## Effect of PRMT6 knockout in JMJD5-deficient human HepG2 cells

The study proposes that JMJD5, an arginyl hydroxylase, restrains the arginine methyltransferase PRMT6 by hydroxylating ISY1, so that loss of JMJD5 unleashes PRMT6 activity. To test this, PRMT6 was additionally knocked out in HepG2 liver cancer cells already lacking JMJD5, and whole-cell proteomes of these double knockouts were compared with those of the JMJD5 single knockout.

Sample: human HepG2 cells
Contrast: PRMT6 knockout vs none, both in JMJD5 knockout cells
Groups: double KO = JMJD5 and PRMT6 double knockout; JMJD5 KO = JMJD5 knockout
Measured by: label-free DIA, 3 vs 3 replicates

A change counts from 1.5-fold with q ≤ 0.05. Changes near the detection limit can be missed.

Of 8106 proteins compared, 66 were higher and 158 lower in “double KO” than in “JMJD5 KO”.

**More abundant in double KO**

| symbol | protein | factor | replicates agreeing |
| --- | --- | --- | --- |
| IGFBP1 | Insulin-like growth factor-binding protein 1 | 3-fold | 3/3 |
| CD109 | CD109 antigen | 2.4-fold | 3/3 |
| PLA2G2A | Phospholipase A2, membrane associated | 2.4-fold | 3/3 |
| QSOX1 | Sulfhydryl oxidase 1 | 2.3-fold | 3/3 |
| IFITM3 | Interferon-induced transmembrane protein 3 | 2.2-fold | 3/3 |
| LDHB | L-lactate dehydrogenase B chain | 2.2-fold | 3/3 |
| POSTN | Periostin | 2.2-fold | 3/3 |
| TM7SF3 | Transmembrane 7 superfamily member 3 | 2.1-fold | 3/3 |
| HABP2 | Factor VII-activating protease | 2.1-fold | 3/3 |
| IGFBP3 | Insulin-like growth factor-binding protein 3 | 2.1-fold | 3/3 |
| HKDC1 | Hexokinase HKDC1 | 2.1-fold | 3/3 |
| AKAP12 | A-kinase anchor protein 12 | 2.1-fold | 3/3 |
| NRP1 | Neuropilin-1 | 2-fold | 3/3 |
| ABCG2 | Broad substrate specificity ATP-binding cassette transporter ABCG2 | 2-fold | 3/3 |
| MVP | Major vault protein | 2-fold | 3/3 |
| MSN | Moesin | 2-fold | 3/3 |
| F13A1 | Coagulation factor XIII A chain | 1.9-fold | 3/3 |
| CAPN2 | Calpain-2 catalytic subunit | 1.9-fold | 3/3 |
| DCBLD2 | Discoidin, CUB and LCCL domain-containing protein 2 | 1.9-fold | 3/3 |
| AGR2 | Anterior gradient protein 2 homolog | 1.9-fold | 3/3 |
| TNS4 | Tensin-4 | 1.9-fold | 3/3 |
| CLEC3B | Tetranectin | 1.9-fold | 3/3 |
| GPX3 | Glutathione peroxidase 3 | 1.8-fold | 3/3 |
| FERMT3 | Fermitin family homolog 3 | 1.8-fold | 3/3 |
| EHD3 | EH domain-containing protein 3 | 1.8-fold | 3/3 |
| SPP1 | Osteopontin | 1.8-fold | 3/3 |
| TIMP1 | Metalloproteinase inhibitor 1 | 1.8-fold | 3/3 |
| IGFBP4 | Insulin-like growth factor-binding protein 4 | 1.8-fold | 3/3 |
| MTCL1 | Microtubule cross-linking factor 1 | 1.7-fold | 3/3 |
| PFKP | ATP-dependent 6-phosphofructokinase, platelet type | 1.7-fold | 3/3 |
| COL1A1 | Collagen alpha-1(I) chain | 1.7-fold | 3/3 |
| GDF15 | Growth/differentiation factor 15 | 1.7-fold | 3/3 |
| PRG4 | Proteoglycan 4 | 1.7-fold | 3/3 |
| DPYSL4 | Dihydropyrimidinase-related protein 4 | 1.7-fold | 2/2 |
| CDKN1A | Cyclin-dependent kinase inhibitor 1 | 1.7-fold | 3/3 |
| CYP24A1 | 1,25-dihydroxyvitamin D(3) 24-hydroxylase, mitochondrial | 1.7-fold | 3/3 |
| ZNF888 | Zinc finger protein 888 | 1.7-fold | 3/3 |
| GPAT3 | Glycerol-3-phosphate acyltransferase 3 | 1.7-fold | 3/3 |
| CEMIP | Cell migration-inducing and hyaluronan-binding protein | 1.7-fold | 3/3 |
| GLIPR2 | Golgi-associated plant pathogenesis-related protein 1 | 1.7-fold | 3/3 |
| SLC7A11 | Cystine/glutamate transporter | 1.7-fold | 3/3 |
| TRIB3 | Tribbles homolog 3 | 1.7-fold | 3/3 |
| SH3BGRL3 | SH3 domain-binding glutamic acid-rich-like protein 3 | 1.7-fold | 3/3 |
| ADGRG1 | Adhesion G-protein coupled receptor G1 | 1.7-fold | 3/3 |
| MISP | Mitotic interactor and substrate of PLK1 | 1.6-fold | 3/3 |
| C9orf40 | Uncharacterized protein C9orf40 | 1.6-fold | 3/3 |
| TMEM237 | Transmembrane protein 237 | 1.6-fold | 3/3 |
| FST | Follistatin | 1.6-fold | 3/3 |
| GLS2 | Glutaminase liver isoform, mitochondrial | 1.6-fold | 3/3 |
| SIL1 | Nucleotide exchange factor SIL1 | 1.6-fold | 3/3 |
| ADAMTS4 | A disintegrin and metalloproteinase with thrombospondin motifs 4 | 1.6-fold | 3/3 |
| AOC1 | Diamine oxidase [copper-containing] | 1.6-fold | 3/3 |
| SH3RF1 | E3 ubiquitin-protein ligase SH3RF1 | 1.6-fold | 3/3 |
| ITPRIP | Inositol 1,4,5-trisphosphate receptor-interacting protein | 1.6-fold | 3/3 |
| CTSV | Cathepsin L2 | 1.6-fold | 3/3 |
| SLC29A3 | Equilibrative nucleoside transporter 3 | 1.5-fold | 3/3 |
| RAB5IF | GEL complex subunit OPTI | 1.5-fold | 3/3 |
| SLC4A11 | Solute carrier family 4 member 11 | 1.5-fold | 3/3 |
| STX3 | Syntaxin-3 | 1.5-fold | 3/3 |
| EGFR | Epidermal growth factor receptor | 1.5-fold | 3/3 |
| GDA | Guanine deaminase | 1.5-fold | 3/3 |
| RNF10 | E3 ubiquitin-protein ligase RNF10 | 1.5-fold | 3/3 |
| GLMP | Glycosylated lysosomal membrane protein | 1.5-fold | 3/3 |
| ATP7A | Copper-transporting ATPase 1 | 1.5-fold | 3/3 |
| HMOX1 | Heme oxygenase 1 | 1.5-fold | 3/3 |
| PALLD | Palladin | 1.5-fold | 3/3 |

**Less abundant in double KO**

| gene | name | factor | replicates agreeing |
| --- | --- | --- | --- |
| MCFD2 | Multiple coagulation factor deficiency protein 2 | 3.7-fold | 3/3 |
| MT2A | Metallothionein-2 | 3.7-fold | 3/3 |
| UBD | Ubiquitin D | 3.1-fold | 3/3 |
| SZT2 | KICSTOR complex protein SZT2 | 3-fold | 2/2 |
| DESI1 | Desumoylating isopeptidase 1 | 2.9-fold | 2/2 |
| CHADL | Chondroadherin-like protein | 2.9-fold | 3/3 |
| UQCRH | Cytochrome b-c1 complex subunit 6, mitochondrial | 2.5-fold | 3/3 |
| COL2A1 | Collagen alpha-1(II) chain | 2.3-fold | 3/3 |
| SNRPF | Small nuclear ribonucleoprotein F | 2.3-fold | 3/3 |
| CKS1B | Cyclin-dependent kinases regulatory subunit 1 | 2.3-fold | 3/3 |
| GSTA1 | Glutathione S-transferase A1 | 2.2-fold | 3/3 |
| CKS2 | Cyclin-dependent kinases regulatory subunit 2 | 2.2-fold | 3/3 |
| CNN1 | Calponin-1 | 2.2-fold | 3/3 |
| AMN | Protein amnionless | 2.2-fold | 3/3 |
| GPT | Alanine aminotransferase 1 | 2.2-fold | 2/2 |
| CES1 | Liver carboxylesterase 1 | 2.2-fold | 3/3 |
| PCSK9 | Proprotein convertase subtilisin/kexin type 9 | 2.2-fold | 3/3 |
| UQCRB | Cytochrome b-c1 complex subunit 7 | 2.2-fold | 3/3 |
| SSC4D | Scavenger receptor cysteine-rich domain-containing group B protein | 2.2-fold | 3/3 |
| RCN2 | Reticulocalbin-2 | 2.2-fold | 3/3 |
| ART4 | Ecto-ADP-ribosyltransferase 4 | 2.1-fold | 3/3 |
| COX6C | Cytochrome c oxidase subunit 6C | 2.1-fold | 3/3 |
| FXYD2 | Sodium/potassium-transporting ATPase subunit gamma | 2.1-fold | 3/3 |
| MIF | Macrophage migration inhibitory factor | 2-fold | 3/3 |
| COX6B1 | Cytochrome c oxidase subunit 6B1 | 2-fold | 3/3 |
| MFAP3 | Microfibril-associated glycoprotein 3 | 2-fold | 3/3 |
| RNF121 | E3 ubiquitin ligase RNF121 | 2-fold | 3/3 |
| TOR2A | Torsin-2A | 2-fold | 3/3 |
| POLR3GL | DNA-directed RNA polymerase III subunit RPC7-like | 2-fold | 3/3 |
| CD14 | Monocyte differentiation antigen CD14 | 2-fold | 3/3 |
| TFR2 | Transferrin receptor protein 2 | 2-fold | 3/3 |
| CYP8B1 | 7-alpha-hydroxycholest-4-en-3-one 12-alpha-hydroxylase | 2-fold | 3/3 |
| AGXT | Alanine--glyoxylate aminotransferase | 2-fold | 3/3 |
| NDUFB1 | NADH dehydrogenase [ubiquinone] 1 beta subcomplex subunit 1 | 2-fold | 3/3 |
| ACSM2B | Acyl-coenzyme A synthetase ACSM2B, mitochondrial | 2-fold | 3/3 |
| TJP3 | Tight junction protein ZO-3 | 1.9-fold | 3/3 |
| PHPT1 | 14 kDa phosphohistidine phosphatase | 1.9-fold | 3/3 |
| ISG20 | Interferon-stimulated gene 20 kDa protein | 1.9-fold | 3/3 |
| SLC5A9 | Sodium/glucose cotransporter 4 | 1.9-fold | 3/3 |
| RBM8A | RNA-binding protein 8A | 1.9-fold | 3/3 |
| IGSF1 | Immunoglobulin superfamily member 1 | 1.9-fold | 3/3 |
| BBC3 | Bcl-2-binding component 3, isoforms 1/2 | 1.9-fold | 3/3 |
| RCN1 | Reticulocalbin-1 | 1.9-fold | 3/3 |
| GLUL | Glutamine synthetase | 1.9-fold | 3/3 |
| CCL20 | C-C motif chemokine 20 | 1.9-fold | 3/3 |
| COX7C | Cytochrome c oxidase subunit 7C, mitochondrial | 1.9-fold | 3/3 |
| SRSF3 | Serine/arginine-rich splicing factor 3 | 1.9-fold | 3/3 |
| LMBRD1 | Lysosomal cobalamin transport escort protein LMBD1 | 1.9-fold | 3/3 |
| FBXO2 | F-box only protein 2 | 1.9-fold | 3/3 |
| SET | Protein SET | 1.8-fold | 3/3 |
| ALDH1L1 | Cytosolic 10-formyltetrahydrofolate dehydrogenase | 1.8-fold | 3/3 |
| GLT8D1 | Glycosyltransferase 8 domain-containing protein 1 | 1.8-fold | 3/3 |
| NDUFA4 | Cytochrome c oxidase subunit NDUFA4 | 1.8-fold | 3/3 |
| MYL12B/MYL12A | Myosin regulatory light chain 12B | 1.8-fold | 3/3 |
| B4GALT1 | Beta-1,4-galactosyltransferase 1 | 1.8-fold | 3/3 |
| GUCD1 | Protein GUCD1 | 1.8-fold | 3/3 |
| SLC6A9 | Sodium- and chloride-dependent glycine transporter 1 | 1.8-fold | 3/3 |
| CALU | Calumenin | 1.8-fold | 3/3 |
| FMO5 | Flavin-containing monooxygenase 5 | 1.8-fold | 3/3 |
| BCAM | Basal cell adhesion molecule | 1.8-fold | 3/3 |
| SRSF5 | Serine/arginine-rich splicing factor 5 | 1.8-fold | 3/3 |
| GNG5 | Guanine nucleotide-binding protein G(I)/G(S)/G(O) subunit gamma-5 | 1.8-fold | 3/3 |
| CYP4F3 | Cytochrome P450 4F3 | 1.8-fold | 3/3 |
| FREM1 | FRAS1-related extracellular matrix protein 1 | 1.8-fold | 3/3 |
| NDUFB5 | NADH dehydrogenase [ubiquinone] 1 beta subcomplex subunit 5, mitochondrial | 1.7-fold | 3/3 |
| LDHD | Probable D-lactate dehydrogenase, mitochondrial | 1.7-fold | 3/3 |
| FDFT1 | Squalene synthase | 1.7-fold | 3/3 |
| CES2 | Cocaine esterase | 1.7-fold | 3/3 |
| ABAT | 4-aminobutyrate aminotransferase, mitochondrial | 1.7-fold | 3/3 |
| PECAM1 | Platelet endothelial cell adhesion molecule | 1.7-fold | 2/2 |
| ZBTB8OS | Protein archease | 1.7-fold | 3/3 |
| A0A8I5KWQ7 | Krev interaction trapped protein 1 | 1.7-fold | 3/3 |
| SDC4 | Syndecan-4 | 1.7-fold | 3/3 |
| ASS1 | Argininosuccinate synthase | 1.7-fold | 3/3 |
| SDHC | Succinate dehydrogenase cytochrome b560 subunit, mitochondrial | 1.7-fold | 3/3 |
| CLGN | Calmegin | 1.7-fold | 3/3 |
| CYP19A1 | Aromatase | 1.7-fold | 3/3 |
| COX7A2 | Cytochrome c oxidase subunit 7A2, mitochondrial | 1.7-fold | 3/3 |
| SAA4 | Serum amyloid A-4 protein | 1.7-fold | 3/3 |
| CYP4F12 | Cytochrome P450 4F12 | 1.7-fold | 3/3 |
| APOA5 | Apolipoprotein A-V | 1.7-fold | 3/3 |
| OGDHL | 2-oxoglutarate dehydrogenase-like, mitochondrial | 1.7-fold | 3/3 |
| APOL1 | Apolipoprotein L1 | 1.7-fold | 3/3 |
| ERAP1 | Endoplasmic reticulum aminopeptidase 1 | 1.7-fold | 3/3 |
| NPC1L1 | NPC1-like intracellular cholesterol transporter 1 | 1.7-fold | 3/3 |
| TPT1 | Translationally-controlled tumor protein | 1.7-fold | 3/3 |
| F11 | Coagulation factor XI | 1.7-fold | 3/3 |
| SCD | Stearoyl-CoA desaturase | 1.7-fold | 3/3 |
| C3 | Complement C3 | 1.7-fold | 3/3 |
| C4BPA | C4b-binding protein alpha chain | 1.6-fold | 3/3 |
| ITIH5 | Inter-alpha-trypsin inhibitor heavy chain H5 | 1.6-fold | 3/3 |
| DPEP1 | Dipeptidase 1 | 1.6-fold | 3/3 |
| TIMM10B | Mitochondrial import inner membrane translocase subunit Tim10 B | 1.6-fold | 3/3 |
| GPX2 | Glutathione peroxidase 2 | 1.6-fold | 3/3 |
| NDUFB8 | NADH dehydrogenase [ubiquinone] 1 beta subcomplex subunit 8, mitochondrial | 1.6-fold | 3/3 |
| CMC1 | COX assembly mitochondrial protein homolog | 1.6-fold | 3/3 |
| NDUFB11 | NADH dehydrogenase [ubiquinone] 1 beta subcomplex subunit 11, mitochondrial | 1.6-fold | 3/3 |
| CARD10 | Caspase recruitment domain-containing protein 10 | 1.6-fold | 2/2 |
| LGALS2 | Galectin-2 | 1.6-fold | 3/3 |
| FTCD | Formimidoyltransferase-cyclodeaminase | 1.6-fold | 3/3 |
| AFMID | Kynurenine formamidase | 1.6-fold | 3/3 |
| C2 | Complement C2 | 1.6-fold | 3/3 |
| SLC38A3 | Sodium-coupled neutral amino acid transporter 3 | 1.6-fold | 3/3 |
| LRMDA | Leucine-rich melanocyte differentiation-associated protein | 1.6-fold | 3/3 |
| BPIFB2 | BPI fold-containing family B member 2 | 1.6-fold | 3/3 |
| TMEM222 | Transmembrane protein 222 | 1.6-fold | 3/3 |
| MSMO1 | Methylsterol monooxygenase 1 | 1.6-fold | 3/3 |
| CNPY3 | Protein canopy homolog 3 | 1.6-fold | 3/3 |
| NMT2 | Glycylpeptide N-tetradecanoyltransferase 2 | 1.6-fold | 3/3 |
| AKR1D1 | Aldo-keto reductase family 1 member D1 | 1.6-fold | 3/3 |
| MST1 | Hepatocyte growth factor-like protein | 1.6-fold | 3/3 |
| LOXL4 | Lysyl oxidase homolog 4 | 1.6-fold | 3/3 |
| NT5E | 5'-nucleotidase | 1.6-fold | 3/3 |
| GALNT2 | Polypeptide N-acetylgalactosaminyltransferase 2 | 1.6-fold | 3/3 |
| TMCO6 | Transmembrane and coiled-coil domain-containing protein 6 | 1.6-fold | 3/3 |
| PGC | Gastricsin | 1.6-fold | 3/3 |
| TMEM70 | Transmembrane protein 70, mitochondrial | 1.6-fold | 3/3 |
| ST3GAL6 | Type 2 lactosamine alpha-2,3-sialyltransferase | 1.6-fold | 3/3 |
| TMT1A | Thiol S-methyltransferase TMT1A | 1.6-fold | 3/3 |
| DDC | Aromatic-L-amino-acid decarboxylase | 1.6-fold | 3/3 |
| ADH4 | All-trans-retinol dehydrogenase [NAD(+)] ADH4 | 1.6-fold | 3/3 |
| CRYL1 | Lambda-crystallin homolog | 1.6-fold | 3/3 |
| ZNF143 | Zinc finger protein 143 | 1.5-fold | 3/3 |
| DUSP16 | Dual specificity protein phosphatase 16 | 1.5-fold | 3/3 |
| COX7B | Cytochrome c oxidase subunit 7B, mitochondrial | 1.5-fold | 3/3 |
| NUCB2 | Nucleobindin-2 | 1.5-fold | 3/3 |
| GLB1 | Beta-galactosidase | 1.5-fold | 3/3 |
| SULT2A1 | Sulfotransferase 2A1 | 1.5-fold | 3/3 |
| CPQ | Carboxypeptidase Q | 1.5-fold | 3/3 |
| TMEM168 | Transmembrane protein 168 | 1.5-fold | 3/3 |
| SAT2 | Thialysine N-epsilon-acetyltransferase | 1.5-fold | 3/3 |
| TMLHE | Trimethyllysine dioxygenase, mitochondrial | 1.5-fold | 3/3 |
| COQ7 | NADPH-dependent 3-demethoxyubiquinone 3-hydroxylase, mitochondrial | 1.5-fold | 3/3 |
| CSNK2B | Casein kinase II subunit beta | 1.5-fold | 3/3 |
| FAM111B | Serine protease FAM111B | 1.5-fold | 3/3 |
| FAAH | Fatty-acid amide hydrolase 1 | 1.5-fold | 3/3 |
| SEPTIN7 | Septin-7 | 1.5-fold | 3/3 |
| MPZ | Myelin protein P0 | 1.5-fold | 3/3 |
| DHCR24 | Delta(24)-sterol reductase | 1.5-fold | 3/3 |
| SLC13A5 | Na(+)/citrate cotransporter | 1.5-fold | 3/3 |
| ZNF740 | Zinc finger protein 740 | 1.5-fold | 3/3 |
| UGT2B4 | UDP-glucuronosyltransferase 2B4 | 1.5-fold | 3/3 |
| SLC44A2 | Choline transporter-like protein 2 | 1.5-fold | 3/3 |
| MYL9 | Myosin regulatory light polypeptide 9 | 1.5-fold | 3/3 |
| ARL2BP | ADP-ribosylation factor-like protein 2-binding protein | 1.5-fold | 3/3 |
| NDST1 | Bifunctional heparan sulfate N-deacetylase/N-sulfotransferase 1 | 1.5-fold | 3/3 |
| HPN | Serine protease hepsin | 1.5-fold | 3/3 |
| GPX7 | Glutathione peroxidase 7 | 1.5-fold | 3/3 |
| CERS4 | Ceramide synthase 4 | 1.5-fold | 3/3 |
| HLA-A | HLA class I histocompatibility antigen, A alpha chain | 1.5-fold | 3/3 |
| NAT9 | Alpha/beta-tubulin-N-acetyltransferase 9 | 1.5-fold | 2/2 |
| CTSB | Cathepsin B | 1.5-fold | 3/3 |
| SOCS6 | Suppressor of cytokine signaling 6 | 1.5-fold | 3/3 |

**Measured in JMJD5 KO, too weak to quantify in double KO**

| gene | protein name | replicates detected |
| --- | --- | --- |
| PRMT6 | Protein arginine N-methyltransferase 6 | 3/3 |
| SLC1A2 | Excitatory amino acid transporter 2 | 3/3 |
| ANAPC13 | Anaphase-promoting complex subunit 13 | 3/3 |
| GNMT | Glycine N-methyltransferase | 3/3 |
| GPHA2 | Glycoprotein hormone alpha-2 | 3/3 |

PRMT6 was detected only in the JMJD5 single knockout. Many changes run opposite to those caused by JMJD5 loss: metallothionein-2 and ubiquitin D fall, while IGFBP1, AKAP12, calpain-2, TIMP1 and IFITM3 rise. Several small respiratory-chain subunits (UQCRH, UQCRB, COX6C, COX6B1, COX7C) are also lower; the two lines are separately derived clones, so part of the difference may be clonal.